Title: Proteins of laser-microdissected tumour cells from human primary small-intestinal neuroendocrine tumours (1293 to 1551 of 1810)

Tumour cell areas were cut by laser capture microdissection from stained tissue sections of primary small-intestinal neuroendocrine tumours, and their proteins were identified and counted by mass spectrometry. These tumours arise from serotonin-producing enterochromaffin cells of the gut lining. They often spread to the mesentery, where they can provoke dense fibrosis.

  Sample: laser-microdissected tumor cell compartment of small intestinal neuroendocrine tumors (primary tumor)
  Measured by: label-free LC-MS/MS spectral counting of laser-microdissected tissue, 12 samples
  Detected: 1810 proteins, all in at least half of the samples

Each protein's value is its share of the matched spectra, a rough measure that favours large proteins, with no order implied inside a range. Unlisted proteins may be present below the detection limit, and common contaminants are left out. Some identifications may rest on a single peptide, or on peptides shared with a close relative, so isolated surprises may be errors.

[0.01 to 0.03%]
AAK1 (AP2-associated protein kinase 1); AAMDC (Mth938 domain-containing protein); ABCD3 (ATP-binding cassette sub-family D member 3); ABCF1 (ATP-binding cassette sub-family F member 1); ABI1 (Abl interactor 1); ABI2 (Abl interactor 2); ACAA2 (3-ketoacyl-CoA thiolase, mitochondrial); ACTR1B (Beta-centractin).
AFG3L2 (Mitochondrial inner membrane m-AAA protease component AFG3L2); AFMID (Kynurenine formamidase); AGO2 (Protein argonaute-2); AK3 (GTP:AMP phosphotransferase AK3, mitochondrial); AKAP8 (A-kinase anchor protein 8); AKR1D1 (Aldo-keto reductase family 1 member D1); AMPD2 (AMP deaminase 2); ANP32B (Acidic leucine-rich nuclear phosphoprotein 32 family member B).
AP3B2 (AP-3 complex subunit beta-2); AP3D1 (AP-3 complex subunit delta-1); APIP (Methylthioribulose-1-phosphate dehydratase); APOC3 (Apolipoprotein C-III); APP (Amyloid-beta precursor protein); ARFGAP1 (ADP-ribosylation factor GTPase-activating protein 1); ARL3 (ADP-ribosylation factor-like protein 3); ARL6IP4 (ADP-ribosylation factor-like protein 6-interacting protein 4).
ARPC2 (Actin-related protein 2/3 complex subunit 2); ARPC3 (Actin-related protein 2/3 complex subunit 3); ASPH (Aspartyl/asparaginyl beta-hydroxylase); ATP5ME (ATP synthase F(0) complex subunit e, mitochondrial); ATP5MK (ATP synthase F(0) complex subunit k, mitochondrial); ATP6AP2 (Renin receptor); ATP6V1C1 (V-type proton ATPase subunit C 1); ATXN2L (Ataxin-2-like protein).
AZGP1 (Zinc-alpha-2-glycoprotein); B4GAT1 (Beta-1,4-glucuronyltransferase 1); BABAM1 (BRISC and BRCA1-A complex member 1); BAZ1A (Bromodomain adjacent to zinc finger domain protein 1A); BCKDHA (2-oxoisovalerate dehydrogenase subunit alpha, mitochondrial); BRI3BP (BRI3-binding protein); BUD31 (Protein BUD31 homolog); C3 (Complement C3).
CAPRIN1 (Caprin-1); CASP8AP2 (CASP8-associated protein 2); CC2D1A (Coiled-coil and C2 domain-containing protein 1A); CD82 (CD82 antigen); CDHR2 (Cadherin-related family member 2); CDKN1B (Cyclin-dependent kinase inhibitor 1B); CEP170/CEP170P1 (Centrosomal protein of 170 kDa); CFC1B/CFC1 (Cryptic family protein 1B).
CHCHD7 (Coiled-coil-helix-coiled-coil-helix domain-containing protein 7); CHMP4B (Charged multivesicular body protein 4b); CIAPIN1 (Anamorsin); COL18A1 (Collagen alpha-1(XVIII) chain); COPZ1 (Coatomer subunit zeta-1); CORO1A (Coronin-1A); COX6C (Cytochrome c oxidase subunit 6C); COX7A2 (Cytochrome c oxidase subunit 7A2, mitochondrial).
CPNE1 (Copine-1); CPT1A (Carnitine O-palmitoyltransferase 1, liver isoform); CPT2 (Carnitine O-palmitoyltransferase 2, mitochondrial); CRYL1 (Lambda-crystallin homolog); CSNK2A1/CSNK2A3 (Casein kinase II subunit alpha); CTDSPL2 (CTD small phosphatase-like protein 2); CUL3 (Cullin-3); CWC15 (Spliceosome-associated protein CWC15 homolog).
CYSTM1 (Cysteine-rich and transmembrane domain-containing protein 1); DAP (Death-associated protein 1); DES (Desmin); DHX16 (Pre-mRNA-splicing factor ATP-dependent RNA helicase DHX16); DNAJA1 (DnaJ homolog subfamily A member 1); DNAJB11 (DnaJ homolog subfamily B member 11); DNAJC8 (DnaJ homolog subfamily C member 8); DOCK7 (Dedicator of cytokinesis protein 7).
DPM1 (Dolichol-phosphate mannosyltransferase subunit 1); EEF1B2 (Elongation factor 1-beta); EIF2B2 (Translation initiation factor eIF2B subunit beta); EIF3CL/EIF3C (Eukaryotic translation initiation factor 3 subunit C-like protein); EIF3D (Eukaryotic translation initiation factor 3 subunit D); EIF3G (Eukaryotic translation initiation factor 3 subunit G); EIF4G2 (Eukaryotic translation initiation factor 4 gamma 2); EIF4H (Eukaryotic translation initiation factor 4H).
EIF6 (Eukaryotic translation initiation factor 6); EIPR1 (EARP and GARP complex-interacting protein 1); ELOB (Elongin-B); EML2 (Echinoderm microtubule-associated protein-like 2); EML4 (Echinoderm microtubule-associated protein-like 4); EPN1 (Epsin-1); EPS15L1 (Epidermal growth factor receptor substrate 15-like 1); EPS8L2 (Epidermal growth factor receptor kinase substrate 8-like protein 2).
ERLIN2 (Erlin-2); FAM114A2 (Protein FAM114A2); FBN1 (Fibrillin-1); FGA (Fibrinogen alpha chain); FIP1L1 (Pre-mRNA 3'-end-processing factor FIP1); FIS1 (Mitochondrial fission 1 protein); FN3K (Fructosamine-3-kinase); G6PD (Glucose-6-phosphate 1-dehydrogenase).
GALNS (N-acetylgalactosamine-6-sulfatase); GBF1 (Golgi-specific brefeldin A-resistance guanine nucleotide exchange factor 1); GC (Vitamin D-binding protein); GNA11 (Guanine nucleotide-binding protein subunit alpha-11); GNA13 (Guanine nucleotide-binding protein subunit alpha-13); GNAI1 (Guanine nucleotide-binding protein G(i) subunit alpha-1); GNAI3 (Guanine nucleotide-binding protein G(i) subunit alpha-3); GNG12 (Guanine nucleotide-binding protein G(I)/G(S)/G(O) subunit gamma-12).
GOLM1 (Golgi membrane protein 1); GRIPAP1 (GRIP1-associated protein 1); GRSF1 (G-rich sequence factor 1); GSTT1 (Glutathione S-transferase theta-1); HAGH (Hydroxyacylglutathione hydrolase, mitochondrial); HDHD3 (Haloacid dehalogenase-like hydrolase domain-containing protein 3); HECTD3 (E3 ubiquitin-protein ligase HECTD3); HEXA (Beta-hexosaminidase subunit alpha).
HMGN4 (High mobility group nucleosome-binding domain-containing protein 4); HSPH1 (Heat shock protein 105 kDa); HYI (Putative hydroxypyruvate isomerase); IGHG2 (Immunoglobulin heavy constant gamma 2); IGHG3 (Immunoglobulin heavy constant gamma 3); IGHV3-48/IGHV3-53 (Immunoglobulin heavy variable 3-48); IRF2BP2 (Interferon regulatory factor 2-binding protein 2); IRF2BPL (Probable E3 ubiquitin-protein ligase IRF2BPL).
ISYNA1 (Inositol-3-phosphate synthase 1); ITFG1 (T-cell immunomodulatory protein); KHDRBS3 (KH domain-containing, RNA-binding, signal transduction-associated protein 3); KIF21A (Kinesin-like protein KIF21A); KIF3B (Kinesin-like protein KIF3B); LAMTOR1 (Ragulator complex protein LAMTOR1); LANCL1 (Glutathione S-transferase LANCL1); LHPP (Phospholysine phosphohistidine inorganic pyrophosphate phosphatase).
LMAN2 (Vesicular integral-membrane protein VIP36); LSM8 (U6 snRNA-associated Sm-like protein LSm8); LYPLA1 (Acyl-protein thioesterase 1); M6PR (Cation-dependent mannose-6-phosphate receptor); MLPH (Melanophilin); MMAB (Corrinoid adenosyltransferase MMAB); MRPL49 (Large ribosomal subunit protein mL49); MT2A/MT1E/MT1G/… (Metallothionein-2).
MTCH1 (Mitochondrial carrier homolog 1); MTDH (Protein LYRIC); MTERF4 (Transcription termination factor 4, mitochondrial); MTREX (Exosome RNA helicase MTR4); MYO1B (Unconventional myosin-Ib); NANS (N-acetylneuraminate-9-phosphate synthase); NAPRT (Nicotinate phosphoribosyltransferase); NDRG2 (Protein NDRG2).
NDRG3 (Protein NDRG3); NDUFA10 (NADH dehydrogenase [ubiquinone] 1 alpha subcomplex subunit 10, mitochondrial); NDUFA5 (NADH dehydrogenase [ubiquinone] 1 alpha subcomplex subunit 5); NDUFB4 (NADH dehydrogenase [ubiquinone] 1 beta subcomplex subunit 4); NDUFS8 (NADH dehydrogenase [ubiquinone] iron-sulfur protein 8, mitochondrial); NEDD4L (E3 ubiquitin-protein ligase NEDD4-like); NELFE (Negative elongation factor E); NIPSNAP2 (Protein NipSnap homolog 2).
NPTN (Neuroplastin); OAT (Ornithine aminotransferase, mitochondrial); OGDHL (2-oxoglutarate dehydrogenase-like, mitochondrial); OLA1 (Obg-like ATPase 1); OLFML3 (Olfactomedin-like protein 3); OSGEP (tRNA N6-adenosine threonylcarbamoyltransferase); PBLD (Phenazine biosynthesis-like domain-containing protein); PCBD1 (Pterin-4-alpha-carbinolamine dehydratase).
PCNA (Proliferating cell nuclear antigen); PDCD4 (Programmed cell death protein 4); PDE12 (2',5'-phosphodiesterase 12); PDLIM5 (PDZ and LIM domain protein 5); PDS5A (Sister chromatid cohesion protein PDS5 homolog A); PFDN2 (Prefoldin subunit 2); PFDN4 (Prefoldin subunit 4); PKP2 (Plakophilin-2).
PLPBP (Pyridoxal phosphate homeostasis protein); PLS3 (Plastin-3); POF1B (Protein POF1B); POLDIP3 (Polymerase delta-interacting protein 3); POLR2A (DNA-directed RNA polymerase II subunit RPB1); POLR2B (DNA-directed RNA polymerase II subunit RPB2); PPM1G (Protein phosphatase 1G); PPME1 (Protein phosphatase methylesterase 1).
PPP2R2A/PPP2R2C (Serine/threonine-protein phosphatase 2A 55 kDa regulatory subunit B alpha isoform); PRDX4 (Peroxiredoxin-4); PRPF4 (U4/U6 small nuclear ribonucleoprotein Prp4); PRPS1 (Ribose-phosphate pyrophosphokinase 1); PRPSAP2/PRPSAP1 (Phosphoribosyl pyrophosphate synthase-associated protein 2); PSMB2 (Proteasome subunit beta type-2); PSMD1 (26S proteasome non-ATPase regulatory subunit 1); PSMD11 (26S proteasome non-ATPase regulatory subunit 11).
PSMF1 (Proteasome inhibitor PI31 subunit); PTPA (Serine/threonine-protein phosphatase 2A activator); PTPN23 (Tyrosine-protein phosphatase non-receptor type 23); RAB35 (Ras-related protein Rab-35); RANBP1 (Ran-specific GTPase-activating protein); RAP1GAP (Rap1 GTPase-activating protein 1); RAP1GDS1 (Rap1 GTPase-GDP dissociation stimulator 1); RAVER1 (Ribonucleoprotein PTB-binding 1).
RBBP4/RBBP7 (Histone-binding protein RBBP4); RBM12 (RNA-binding protein 12); RBPMS (RNA-binding protein with multiple splicing); RIMBP2 (RIMS-binding protein 2); RNF170 (E3 ubiquitin-protein ligase RNF170); RNPS1 (RNA-binding protein with serine-rich domain 1); RPA2 (Replication protein A 32 kDa subunit); RPL36 (Large ribosomal subunit protein eL36).
RPL37A (Large ribosomal subunit protein eL43); RPS27 (Small ribosomal subunit protein eS27); RRAS2 (Ras-related protein R-Ras2); RSL1D1 (Ribosomal L1 domain-containing protein 1); RUNDC3A (RUN domain-containing protein 3A); SAFB2 (Scaffold attachment factor B2); SCAMP1 (Secretory carrier-associated membrane protein 1); SDF4 (45 kDa calcium-binding protein).
SEC24B (Protein transport protein Sec24B); SELENOH (Selenoprotein H); SF1 (Splicing factor 1); SF3B4 (Splicing factor 3B subunit 4); SKIC3 (Superkiller complex protein 3); SLC25A6 (ADP/ATP translocase 3); SLC38A10 (Solute carrier family 38 member 10); SMARCA2 (SWI/SNF-related matrix-associated actin-dependent regulator of chromatin subfamily A member 2).
SMC1A (Structural maintenance of chromosomes protein 1A); SMU1 (WD40 repeat-containing protein SMU1); SNRPE (Small nuclear ribonucleoprotein E); SNX1 (Sorting nexin-1); SNX2 (Sorting nexin-2); SON (Protein SON); SORBS1 (Sorbin and SH3 domain-containing protein 1); SRP19 (Signal recognition particle 19 kDa protein).
SRSF11 (Serine/arginine-rich splicing factor 11); STRAP (Serine-threonine kinase receptor-associated protein); STX16 (Syntaxin-16); STXBP2 (Syntaxin-binding protein 2); STXBP5 (Syntaxin-binding protein 5); TBC1D24 (TBC1 domain family member 24); TCEAL2 (Transcription elongation factor A protein-like 2); TFAM (Transcription factor A, mitochondrial).
THOC6 (THO complex subunit 6); TIAL1 (Nucleolysin TIAR); TMEM30A (Cell cycle control protein 50A); TNFRSF11B (Tumor necrosis factor receptor superfamily member 11B); TOMM22 (Mitochondrial import receptor subunit TOM22 homolog); TOMM34 (Mitochondrial import receptor subunit TOM34); TOP1 (DNA topoisomerase 1); TRMT112 (Multifunctional methyltransferase subunit TRM112-like protein).
TSN (Translin); TUBB8 (Tubulin beta-8 chain); UBE2L3 (Ubiquitin-conjugating enzyme E2 L3); UQCRQ (Cytochrome b-c1 complex subunit 8); UTRN (Utrophin); VKORC1 (Vitamin K epoxide reductase complex subunit 1); VPS16 (Vacuolar protein sorting-associated protein 16 homolog); VPS29 (Vacuolar protein sorting-associated protein 29).
WNK1 (Serine/threonine-protein kinase WNK1); YIPF5 (Protein YIPF5); YIPF6 (Protein YIPF6); ZNF326 (DBIRD complex subunit ZNF326); ZNF428 (Zinc finger protein 428).

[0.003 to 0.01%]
FDXR (NADPH:adrenodoxin oxidoreductase, mitochondrial); GFM1 (Elongation factor G, mitochondrial); HSF1 (Heat shock factor protein 1); NENF (Neudesin); PPP6R1 (Serine/threonine-protein phosphatase 6 regulatory subunit 1); RO60 (RNA-binding protein RO60).